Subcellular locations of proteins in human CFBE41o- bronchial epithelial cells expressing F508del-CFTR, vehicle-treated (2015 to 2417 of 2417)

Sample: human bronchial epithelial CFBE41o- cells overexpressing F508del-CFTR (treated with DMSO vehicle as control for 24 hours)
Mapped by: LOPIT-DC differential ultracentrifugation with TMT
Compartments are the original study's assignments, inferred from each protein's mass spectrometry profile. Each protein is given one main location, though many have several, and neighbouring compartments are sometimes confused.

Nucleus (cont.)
gene name	accession	protein name	note
ZCCHC8	Q6NZY4	Zinc finger CCHC domain-containing protein 8	
ZFR	Q96KR1	Zinc finger RNA-binding protein	
ZGPAT	Q8N5A5	Zinc finger CCCH-type with G patch domain-containing protein	
ZNF326	Q5BKZ1	DBIRD complex subunit ZNF326	
ZNF346	Q9UL40	Zinc finger protein 346	
ZNF525	Q8N782	Zinc finger protein 525	
ZNF574	Q6ZN55	Zinc finger protein 574	
ZNF593	O00488	Zinc finger protein 593	
ZNF622	Q969S3	Cytoplasmic 60S subunit biogenesis factor ZNF622	
ZNF830	Q96NB3	Zinc finger protein 830	
ZNFX1	Q9P2E3	NFX1-type zinc finger-containing protein 1	UniProt gives mitochondrion and cytoplasm
ZNHIT6	Q9NWK9	Box C/D snoRNA protein 1	

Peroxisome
gene	accession	protein name	note
ABCD1	P33897	ATP-binding cassette sub-family D member 1	
ABCD3	P28288	ATP-binding cassette sub-family D member 3	
ACAA1	P09110	3-ketoacyl-CoA thiolase, peroxisomal	
ACAD11	Q709F0	Acyl-CoA dehydrogenase family member 11	
ACBD5	B7Z2R7	Acyl-CoA-binding domain-containing protein 5	
ACOT8	O14734	Acyl-coenzyme A thioesterase 8	
ACOX1	Q15067	Peroxisomal acyl-coenzyme A oxidase 1	
ACOX3	O15254	Peroxisomal acyl-coenzyme A oxidase 3	
AGPS	O00116	Alkyldihydroxyacetonephosphate synthase, peroxisomal	
CAT	P04040	Catalase	
COL7A1	Q02388	Collagen alpha-1(VII) chain	UniProt gives secreted and extracellular space
COLGALT1	Q8NBJ5	Procollagen galactosyltransferase 1	UniProt gives endoplasmic reticulum
DECR2	Q9NUI1	Peroxisomal 2,4-dienoyl-CoA reductase [(3E)-enoyl-CoA-producing]	
DHRS4	Q9BTZ2	Dehydrogenase/reductase SDR family member 4	
EHHADH	Q08426	Peroxisomal bifunctional enzyme	
FAR1	Q8WVX9	Fatty acyl-CoA reductase 1	
GNPAT	O15228	Dihydroxyacetone phosphate acyltransferase	
HACL1	Q9UJ83	2-hydroxyacyl-CoA lyase 1	
HSD17B4	P51659	Peroxisomal multifunctional enzyme type 2	
PEX14	O75381	Peroxisomal membrane protein PEX14	
PEX3	P56589	Peroxisomal biogenesis factor 3	
PLOD3	O60568	Multifunctional procollagen lysine hydroxylase and glycosyltransferase LH3	UniProt gives rough endoplasmic reticulum and endoplasmic reticulum
SCP2	P22307	Sterol carrier protein 2	
SLC25A17	O43808	Peroxisomal membrane protein PMP34	

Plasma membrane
symbol	protein id	protein	note
ABCG2	Q9UNQ0	Broad substrate specificity ATP-binding cassette transporter ABCG2	
ACSL4	O60488	Long-chain-fatty-acid--CoA ligase 4	
ADGRE5	P48960	Adhesion G protein-coupled receptor E5	
ADGRL2	B1ALU3	Adhesion G protein-coupled receptor L2	
AHNAK2	Q8IVF2	Protein AHNAK2	UniProt gives nucleus
ALCAM	Q13740	CD166 antigen	
ALPG	P10696	Alkaline phosphatase, germ cell type	
ALPP	P05187	Alkaline phosphatase, placental type	
ANO6	Q4KMQ2	Anoctamin-6	
ANPEP	P15144	Aminopeptidase N	
ARF6	P62330	ADP-ribosylation factor 6	
ATP13A3	Q9H7F0	Polyamine-transporting ATPase 13A3	UniProt gives recycling endosome membrane and early endosome membrane
ATP1A1	P05023	Sodium/potassium-transporting ATPase subunit alpha-1	
ATP1B1	P05026	Sodium/potassium-transporting ATPase subunit beta-1	
ATP1B3	P54709	Sodium/potassium-transporting ATPase subunit beta-3	
ATP2B1	P20020	Plasma membrane calcium-transporting ATPase 1	
ATP2B4	P23634	Plasma membrane calcium-transporting ATPase 4	
ATP8B1	O43520	Phospholipid-transporting ATPase IC	
AXL	P30530	Tyrosine-protein kinase receptor UFO	
BAIAP2L1	Q9UHR4	BAR/IMD domain-containing adapter protein 2-like 1	UniProt gives cytoplasm and cytoskeleton
BCAM	P50895	Basal cell adhesion molecule	
BCL2L12	Q9HB09	Bcl-2-like protein 12	
BSG	P35613	Basigin	
CADM4	Q8NFZ8	Cell adhesion molecule 4	
CAV1	Q03135	Caveolin-1	
CD44	P16070	CD44 antigen	
CD47	Q08722	Leukocyte surface antigen CD47	
CD81	E9PRJ8	Tetraspanin	
CDCA3	Q99618	Cell division cycle-associated protein 3	UniProt gives cytoplasm and cytosol
CDCP1	Q9H5V8	CUB domain-containing protein 1	
CDH1	P12830	Cadherin-1	
CDH2	P19022	Cadherin-2	
CEMIP2	Q9UHN6	Cell surface hyaluronidase CEMIP2	
CLDND1	D6RIU2	Claudin domain containing 1	
CNNM3	Q8NE01	Metal transporter CNNM3	
CNNM4	Q6P4Q7	Metal transporter CNNM4	
CNP	P09543	2',3'-cyclic-nucleotide 3'-phosphodiesterase	
CTNNA1	P35221	Catenin alpha-1	
CTNNA2	P26232	Catenin alpha-2	
CTNNB1	P35222	Catenin beta-1	
CTNND1	O60716	Catenin delta-1	
DAG1	Q14118	Dystroglycan 1	
DYSF	O75923	Dysferlin	
EFR3A	Q14156	Protein EFR3 homolog A	
EGFR	P00533	Epidermal growth factor receptor	
EPB41L2	O43491	Band 4.1-like protein 2	
EPCAM	P16422	Epithelial cell adhesion molecule	
EPHA2	P29317	Ephrin type-A receptor 2	
EPHB2	P29323	Ephrin type-B receptor 2	
EPHB4	P54760	Ephrin type-B receptor 4	
ERBB2	P04626	Receptor tyrosine-protein kinase erbB-2	
F3	P13726	Tissue factor	
GNA11	P29992	Guanine nucleotide-binding protein subunit alpha-11	
GNA13	Q14344	Guanine nucleotide-binding protein subunit alpha-13	
GNAI2	P04899	Guanine nucleotide-binding protein G(i) subunit alpha-2	
GNAI3	P08754	Guanine nucleotide-binding protein G(i) subunit alpha-3	
GNAQ	P50148	Guanine nucleotide-binding protein G(q) subunit alpha	
GNAS	Q5JWF2	Guanine nucleotide-binding protein G(s) subunit alpha isoforms XLas	
GNB1	P62873	Guanine nucleotide-binding protein G(I)/G(S)/G(T) subunit beta-1	
GNG12	Q9UBI6	Guanine nucleotide-binding protein G(I)/G(S)/G(O) subunit gamma-12	
GPRIN1	Q7Z2K8	G protein-regulated inducer of neurite outgrowth 1	
HEG1	Q9ULI3	Protein HEG homolog 1	
HLA-A	P04439	HLA class I histocompatibility antigen, A alpha chain	
HLA-B	P01889	HLA class I histocompatibility antigen, B alpha chain	
HRAS	P01112	GTPase HRas	
ICAM1	P05362	Intercellular adhesion molecule 1	
IGF1R	C9J5X1	Tyrosine-protein kinase receptor	
IGSF3	O75054	Immunoglobulin superfamily member 3	
INPP5A	Q5T1B5	inositol-polyphosphate 5-phosphatase	
ITGA2	P17301	Integrin alpha-2	
ITGA3	P26006	Integrin alpha-3	
ITGA6	P23229	Integrin alpha-6	
ITGAV	P06756	Integrin alpha-V	
ITGB1	P05556	Integrin beta-1	
ITGB5	P18084	Integrin beta-5	
ITGB6	E9PEE8	Integrin beta	
ITPRID2	E9PHV5	ITPR interacting domain containing 2	
KIRREL1	Q96J84	Kin of IRRE-like protein 1	
L1CAM	P32004	Neural cell adhesion molecule L1	
LGALS3	P17931	Galectin-3	
LGALS8	O00214	Galectin-8	UniProt gives cytoplasmic vesicle and cytoplasm
LRRC1	Q9BTT6	Leucine-rich repeat-containing protein 1	UniProt gives cytoplasm and membrane
LRRC57	Q8N9N7	Leucine-rich repeat-containing protein 57	
LRRC8A	Q8IWT6	Volume-regulated anion channel subunit LRRC8A	
LSR	Q86X29	Lipolysis-stimulated lipoprotein receptor	
LYN	P07948	Tyrosine-protein kinase Lyn	
MBP	J3QQK6	Myelin basic protein	
MCAM	P43121	Cell surface glycoprotein MUC18	
MET	P08581	Hepatocyte growth factor receptor	
MMP14	P50281	Matrix metalloproteinase-14	
MPZL1	O95297	Myelin protein zero-like protein 1	
NECTIN2	Q92692	Nectin-2	
NEGR1	Q7Z3B1	Neuronal growth regulator 1	
NHERF1	O14745	Na(+)/H(+) exchange regulatory cofactor NHE-RF1	
NPTN	Q9Y639	Neuroplastin	
NRAS	P01111	GTPase NRas	
NT5E	P21589	5'-nucleotidase	
PIEZO1	Q92508	Piezo-type mechanosensitive ion channel component 1	
PLCD3	Q8N3E9	1-phosphatidylinositol 4,5-bisphosphate phosphodiesterase delta-3	
PLSCR3	I3L161	Phospholipid scramblase	
PLXNA1	Q9UIW2	Plexin-A1	
PLXNB2	O15031	Plexin-B2	
PODXL	O00592	Podocalyxin	
PRKCD	Q05655	Protein kinase C delta type	
PROCR	Q9UNN8	Endothelial protein C receptor	
PSEN1	P49768	Presenilin-1	
PTGFRN	Q9P2B2	Prostaglandin F2 receptor negative regulator	UniProt gives endoplasmic reticulum and Golgi
PTK7	Q13308	Inactive tyrosine-protein kinase 7	
PTPRF	P10586	Receptor-type tyrosine-protein phosphatase F	
PTPRK	Q15262	Receptor-type tyrosine-protein phosphatase kappa	
PVR	A0A0A0MSA9	PVR cell adhesion molecule	
RAB10	P61026	Ras-related protein Rab-10	UniProt gives cytoplasmic vesicle membrane and Golgi
RAB13	P51153	Ras-related protein Rab-13	
RAB23	Q9ULC3	Ras-related protein Rab-23	
RAB34	Q9BZG1	Ras-related protein Rab-34	UniProt gives cytoplasm and Golgi
RAB35	Q15286	Ras-related protein Rab-35	
RAB8A	P61006	Ras-related protein Rab-8A	
RAB8B	Q92930	Ras-related protein Rab-8B	
RAC1	P63000	Ras-related C3 botulinum toxin substrate 1	
RALA	P11233	Ras-related protein Ral-A	
RALB	P11234	Ras-related protein Ral-B	
RAP1A	P62834	Ras-related protein Rap-1A	
RAP1BL	A6NIZ1	Ras-related protein Rap-1b-like protein	
RAP2B	P61225	Ras-related protein Rap-2b	UniProt gives recycling endosome membrane
RGS19	P49795	Regulator of G-protein signaling 19	
RHOF	Q9HBH0	Rho-related GTP-binding protein RhoF	
RHOG	P84095	Rho-related GTP-binding protein RhoG	
RP2	O75695	Protein XRP2	
RRAS2	P62070	Ras-related protein R-Ras2	
S100A10	P60903	Protein S100-A10	
SLC12A7	Q9Y666	Solute carrier family 12 member 7	
SLC16A1	P53985	Monocarboxylate transporter 1	
SLC1A4	P43007	Neutral amino acid transporter A	
SLC1A5	Q15758	Neutral amino acid transporter B(0)	
SLC26A2	P50443	Sulfate transporter	
SLC2A1	P11166	Solute carrier family 2, facilitated glucose transporter member 1	
SLC30A1	Q9Y6M5	Proton-coupled zinc antiporter SLC30A1	
SLC38A2	Q96QD8	Sodium-coupled neutral amino acid symporter 2	
SLC39A14	Q15043	Metal cation symporter ZIP14	
SLC3A2	F5GZS6	Amino acid transporter heavy chain SLC3A2	
SLC44A1	Q8WWI5	Choline transporter-like protein 1	
SLC44A2	Q8IWA5	Choline transporter-like protein 2	
SLC5A6	Q9Y289	Sodium-dependent multivitamin transporter	
SLC7A1	P30825	High affinity cationic amino acid transporter 1	
SLC7A5	Q01650	Large neutral amino acids transporter small subunit 1	
SNAP23	O00161	Synaptosomal-associated protein 23	
STX4	Q12846	Syntaxin-4	
STXBP3	O00186	Syntaxin-binding protein 3	
TACSTD2	P09758	Tumor-associated calcium signal transducer 2	
TENM3	Q9P273	Teneurin-3	
TPBG	Q13641	Trophoblast glycoprotein	
TXNIP	Q9H3M7	Thioredoxin-interacting protein	UniProt gives cytoplasm and nucleus
UBTD1	Q9HAC8	Ubiquitin domain-containing protein 1	
YES1	J3QRU1	Tyrosine-protein kinase	
ZDHHC5	Q9C0B5	Palmitoyltransferase ZDHHC5	

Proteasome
symbol	protein id	name	note
DERA	Q9Y315	Deoxyribose-phosphate aldolase	
POLR3A	O14802	DNA-directed RNA polymerase III subunit RPC1	
POLR3B	Q9NW08	DNA-directed RNA polymerase III subunit RPC2	
POLR3C	Q9BUI4	DNA-directed RNA polymerase III subunit RPC3	UniProt gives nucleus
POLR3E	Q9NVU0	DNA-directed RNA polymerase III subunit RPC5	UniProt gives nucleus
POLR3F	Q9H1D9	DNA-directed RNA polymerase III subunit RPC6	UniProt gives nucleus
PSMA1	P25786	Proteasome subunit alpha type-1	
PSMA2	P25787	Proteasome subunit alpha type-2	
PSMA3	P25788	Proteasome subunit alpha type-3	
PSMA4	P25789	Proteasome subunit alpha type-4	
PSMA5	P28066	Proteasome subunit alpha type-5	
PSMA6	P60900	Proteasome subunit alpha type-6	
PSMA7	O14818	Proteasome subunit alpha type-7	
PSMB1	P20618	Proteasome subunit beta type-1	
PSMB10	P40306	Proteasome subunit beta type-10	
PSMB2	P49721	Proteasome subunit beta type-2	
PSMB3	P49720	Proteasome subunit beta type-3	
PSMB4	P28070	Proteasome subunit beta type-4	
PSMB5	P28074	Proteasome subunit beta type-5	
PSMB6	P28072	Proteasome subunit beta type-6	
PSMB7	Q99436	Proteasome subunit beta type-7	
PSMB8	P28062	Proteasome subunit beta type-8	
PSMB9	A2ACR1	Proteasome subunit beta	
PSMC1	P62191	26S proteasome regulatory subunit 4	
PSMC2	P35998	26S proteasome regulatory subunit 7	
PSMC3	P17980	26S proteasome regulatory subunit 6A	
PSMC4	P43686	26S proteasome regulatory subunit 6B	
PSMC5	P62195	26S proteasome regulatory subunit 8	
PSMC6	A0A087X2I1	26S proteasome regulatory subunit 10B	
PSMD1	Q99460	26S proteasome non-ATPase regulatory subunit 1	
PSMD11	O00231	26S proteasome non-ATPase regulatory subunit 11	
PSMD12	O00232	26S proteasome non-ATPase regulatory subunit 12	
PSMD13	Q9UNM6	26S proteasome non-ATPase regulatory subunit 13	
PSMD14	O00487	26S proteasome non-ATPase regulatory subunit 14	
PSMD2	Q13200	26S proteasome non-ATPase regulatory subunit 2	
PSMD3	O43242	26S proteasome non-ATPase regulatory subunit 3	
PSMD4	P55036	26S proteasome non-ATPase regulatory subunit 4	
PSMD6	Q15008	26S proteasome non-ATPase regulatory subunit 6	
PSMD7	P51665	26S proteasome non-ATPase regulatory subunit 7	
PSMD8	P48556	26S proteasome non-ATPase regulatory subunit 8	
PSME1	Q06323	Proteasome activator complex subunit 1	
PSME2	A0A087X1Z3	Proteasome activator complex subunit 2	
PSME4	Q14997	Proteasome activator complex subunit 4	
TXNDC9	O14530	Thioredoxin domain-containing protein 9	
TXNL1	O43396	Thioredoxin-like protein 1	
UBE3A	Q05086	Ubiquitin-protein ligase E3A	
UCHL5	Q5LJA5	Ubiquitin carboxyl-terminal hydrolase	
ZZEF1	O43149	Zinc finger ZZ-type and EF-hand domain-containing protein 1	

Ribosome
gene name	accession	name	note
ABCF2	Q9UG63	ATP-binding cassette sub-family F member 2	
ANKRD17	O75179	Ankyrin repeat domain-containing protein 17	
ARFGEF2	Q9Y6D5	Brefeldin A-inhibited guanine nucleotide-exchange protein 2	
ASPM	Q8IZT6	Abnormal spindle-like microcephaly-associated protein	
ATXN2	V9GY86	Ataxin 2	
ATXN2L	Q8WWM7	Ataxin-2-like protein	
BCL9L	Q86UU0	B-cell CLL/lymphoma 9-like protein	UniProt gives nucleus
CAMK2D	Q13557	Calcium/calmodulin-dependent protein kinase type II subunit delta	UniProt gives cell membrane and sarcolemma
CAMK2G	Q13555	Calcium/calmodulin-dependent protein kinase type II subunit gamma	UniProt gives sarcoplasmic reticulum membrane
CEP131	Q9UPN4	Centrosomal protein of 131 kDa	
CHLSN	Q9BRJ6	Protein cholesin	UniProt gives secreted
CKAP5	Q14008	Cytoskeleton-associated protein 5	
CLUH	O75153	Clustered mitochondria protein homolog	
DDX1	Q92499	ATP-dependent RNA helicase DDX1	
DDX6	P26196	Probable ATP-dependent RNA helicase DDX6	
DHX36	Q9H2U1	ATP-dependent DNA/RNA helicase DHX36	
EIF2A	Q9BY44	Eukaryotic translation initiation factor 2A	
EIF2AK2	P19525	Interferon-induced, double-stranded RNA-activated protein kinase	
EIF4E	D6RBW1	Eukaryotic translation initiation factor 4E	
EIF4E2	O60573	Eukaryotic translation initiation factor 4E type 2	
EIF4G1	Q04637	Eukaryotic translation initiation factor 4 gamma 1	
EIF4G2	D3DQV9	Eukaryotic translation initiation factor 4 gamma 2	
EIF4G3	A0A0U1RQK7	Eukaryotic translation initiation factor 4 gamma 3	
EIPR1	A8MUM1	EARP and GARP complex-interacting protein 1	
FAM50A	Q14320	Protein FAM50A	UniProt gives nucleus
FAM98A	Q8NCA5	Protein FAM98A	
FARSB	Q9NSD9	Phenylalanine--tRNA ligase beta subunit	
FAU	E9PR30	FAU ubiquitin like and ribosomal protein S30 fusion	
FKBP3	Q00688	Peptidyl-prolyl cis-trans isomerase FKBP3	UniProt gives nucleus
HABP4	Q5JVS0	Intracellular hyaluronan-binding protein 4	
HELZ	P42694	Probable helicase with zinc finger domain	UniProt gives nucleus
HELZ2	Q9BYK8	3'-5' exoribonuclease HELZ2	
HMMR	O75330	Hyaluronan mediated motility receptor	
IBTK	Q9P2D0	Inhibitor of Bruton tyrosine kinase	
IGF2BP1	Q9NZI8	Insulin-like growth factor 2 mRNA-binding protein 1	
IGF2BP2	Q9Y6M1	Insulin-like growth factor 2 mRNA-binding protein 2	
IGF2BP3	O00425	Insulin-like growth factor 2 mRNA-binding protein 3	
LARP4	Q71RC2	La-related protein 4	
LARP4B	Q92615	La-related protein 4B	
LSM12	K7ELG9	LSM12 homolog	
LSM14B	Q9BX40	Protein LSM14 homolog B	
MCRIP1	I3L2L5	MAPK regulated corepressor interacting protein 1	
MCRIP2	Q9BUT9	MAPK regulated corepressor interacting protein 2	
METAP2	P50579	Methionine aminopeptidase 2	
MIOS	Q9NXC5	GATOR2 complex protein MIOS	UniProt gives lysosome
MMTAG2	Q9BU76	Multiple myeloma tumor-associated protein 2	
MOV10	Q9HCE1	Helicase MOV-10	
MTHFD1	F5H2F4	C-1-tetrahydrofolate synthase, cytoplasmic	
MZT2B	H7C173	Mitotic spindle organizing protein 2B	
NAA30	Q147X3	N-alpha-acetyltransferase 30	
NAA35	Q5VZE5	N-alpha-acetyltransferase 35, NatC auxiliary subunit	
NAA38	I3L3Z2	N-alpha-acetyltransferase 38, NatC auxiliary subunit	
NEDD1	Q8NHV4	Protein NEDD1	
NUFIP2	Q7Z417	FMR1-interacting protein NUFIP2	
OAS3	Q9Y6K5	2'-5'-oligoadenylate synthase 3	
PA2G4	Q9UQ80	Proliferation-associated protein 2G4	
PABPC1	P11940	Polyadenylate-binding protein 1	
PABPC4	Q13310	Polyadenylate-binding protein 4	
PRKRA	O75569	Interferon-inducible double-stranded RNA-dependent protein kinase activator A	
PRRC2A	P48634	Protein PRRC2A	
PRRC2B	Q5JSZ5	Protein PRRC2B	
PRRC2C	E7EPN9	Proline rich coiled-coil 2C	
PURB	Q96QR8	Transcriptional regulator protein Pur-beta	UniProt gives nucleus
RACK1	P63244	Small ribosomal subunit protein RACK1	
RALGAPA1	A0A1B0GUI1	Ral GTPase activating protein catalytic subunit alpha 1	
RAVER1	A0A087WZ13	Ribonucleoprotein PTB-binding 1	
RBM18	Q96H35	Probable RNA-binding protein 18	
RBM42	Q9BTD8	RNA-binding protein 42	
RBM47	A0AV96	RNA-binding protein 47	
RC3H1	Q5TC82	Roquin-1	
RC3H2	Q9HBD1	Roquin-2	
RPL10	P27635	Large ribosomal subunit protein uL16	
RPL10A	P62906	Large ribosomal subunit protein uL1	
RPL11	P62913	Large ribosomal subunit protein uL5	
RPL12	P30050	Large ribosomal subunit protein uL11	
RPL13	P26373	Large ribosomal subunit protein eL13	
RPL13A	P40429	Large ribosomal subunit protein uL13	
RPL14	P50914	Large ribosomal subunit protein eL14	
RPL15	E7EQV9	Ribosomal protein L15	
RPL17	J3KRX5	Large ribosomal subunit protein uL22	
RPL18	H0YHA7	Ribosomal protein L18	
RPL18A	M0R3D6	Large ribosomal subunit protein eL20	
RPL19	P84098	Large ribosomal subunit protein eL19	
RPL21	P46778	Large ribosomal subunit protein eL21	
RPL22	K7ERI7	Large ribosomal subunit protein eL22	
RPL22L1	C9JYQ9	Ribosomal protein L22 like 1	
RPL23	P62829	Large ribosomal subunit protein uL14	
RPL23A	P62750	Large ribosomal subunit protein uL23	
RPL24	P83731	Large ribosomal subunit protein eL24	
RPL26	P61254	Large ribosomal subunit protein uL24	
RPL27	P61353	Large ribosomal subunit protein eL27	
RPL27A	P46776	Large ribosomal subunit protein uL15	
RPL28	P46779	Large ribosomal subunit protein eL28	
RPL29	P47914	Large ribosomal subunit protein eL29	
RPL3	P39023	Large ribosomal subunit protein uL3	
RPL30	P62888	Large ribosomal subunit protein eL30	
RPL31	P62899	Large ribosomal subunit protein eL31	
RPL32	D3YTB1	Ribosomal protein L32	
RPL34	P49207	Large ribosomal subunit protein eL34	
RPL35	P42766	Large ribosomal subunit protein uL29	
RPL35A	P18077	Large ribosomal subunit protein eL33	
RPL36	Q9Y3U8	Large ribosomal subunit protein eL36	
RPL36A	J3KQN4	Ribosomal protein L36a	
RPL37A	P61513	Large ribosomal subunit protein eL43	
RPL38	P63173	Large ribosomal subunit protein eL38	
RPL4	P36578	Large ribosomal subunit protein uL4	
RPL5	P46777	Large ribosomal subunit protein uL18	
RPL6	Q02878	Large ribosomal subunit protein eL6	
RPL7	P18124	Large ribosomal subunit protein uL30	
RPL7A	P62424	Large ribosomal subunit protein eL8	
RPL8	P62917	Large ribosomal subunit protein uL2	
RPL9	P32969	Large ribosomal subunit protein uL6	
RPLP0	P05388	Large ribosomal subunit protein uL10	
RPLP1	P05386	Large ribosomal subunit protein P1	
RPLP2	P05387	Large ribosomal subunit protein P2	
RPS10	P46783	Small ribosomal subunit protein eS10	
RPS11	P62280	Small ribosomal subunit protein uS17	
RPS12	P25398	Small ribosomal subunit protein eS12	
RPS14	P62263	Small ribosomal subunit protein uS11	
RPS15	P62841	Small ribosomal subunit protein uS19	
RPS15A	P62244	Small ribosomal subunit protein uS8	
RPS16	P62249	Small ribosomal subunit protein uS9	
RPS17	P08708	Small ribosomal subunit protein eS17	
RPS18	P62269	Small ribosomal subunit protein uS13	
RPS19	P39019	Small ribosomal subunit protein eS19	
RPS2	P15880	Small ribosomal subunit protein uS5	
RPS20	P60866	Small ribosomal subunit protein uS10	
RPS21	P63220	Small ribosomal subunit protein eS21	
RPS23	P62266	Small ribosomal subunit protein uS12	
RPS24	E7ETK0	40S ribosomal protein S24	
RPS25	P62851	Small ribosomal subunit protein eS25	
RPS26	P62854	Small ribosomal subunit protein eS26	
RPS27	P42677	Small ribosomal subunit protein eS27	
RPS28	P62857	Small ribosomal subunit protein eS28	
RPS3	P23396	Small ribosomal subunit protein uS3	
RPS3A	P61247	Small ribosomal subunit protein eS1	
RPS4X	P62701	Small ribosomal subunit protein eS4, X isoform	
RPS5	M0R0F0	Small ribosomal subunit protein uS7	
RPS6	P62753	Small ribosomal subunit protein eS6	
RPS7	P62081	Small ribosomal subunit protein eS7	
RPS8	P62241	Small ribosomal subunit protein eS8	
RPSA	P08865	Small ribosomal subunit protein uS2	
RTCB	Q9Y3I0	RNA-splicing ligase RtcB homolog	
SAMD9	Q5K651	Sterile alpha motif domain-containing protein 9	
SERBP1	Q8NC51	SERPINE1 mRNA-binding protein 1	
STAU1	O95793	Double-stranded RNA-binding protein Staufen homolog 1	
SYNCRIP	O60506	Heterogeneous nuclear ribonucleoprotein Q	
TDRD3	Q9H7E2	Tudor domain-containing protein 3	
TLE1	Q04724	Transducin-like enhancer protein 1	UniProt gives nucleus
TOP3B	O95985	DNA topoisomerase 3-beta-1	
UPF1	Q92900	Regulator of nonsense transcripts 1	
UPP1	Q16831	Uridine phosphorylase 1	
VPS50	Q96JG6	Syndetin	UniProt gives recycling endosome and membrane
VPS52	Q8N1B4	Vacuolar protein sorting-associated protein 52 homolog	UniProt gives Golgi and endosome membrane
WDR24	Q96S15	GATOR2 complex protein WDR24	UniProt gives lysosome
WDR59	Q6PJI9	GATOR2 complex protein WDR59	UniProt gives lysosome
YBX1	P67809	Y-box-binding protein 1	
YBX3	P16989	Y-box-binding protein 3	
YTHDF1	Q9BYJ9	YTH domain-containing family protein 1	
YTHDF3	A0A087WY31	YTH domain-containing family protein	
ZC3H15	Q8WU90	Zinc finger CCCH domain-containing protein 15	
ZC3HAV1	C9J6P4	Zinc finger CCCH-type containing, antiviral 1	
ZCCHC17	Q9NP64	Zinc finger CCHC domain-containing protein 17	UniProt gives nucleus and nucleolus
ZNF706	Q9Y5V0	Zinc finger protein 706	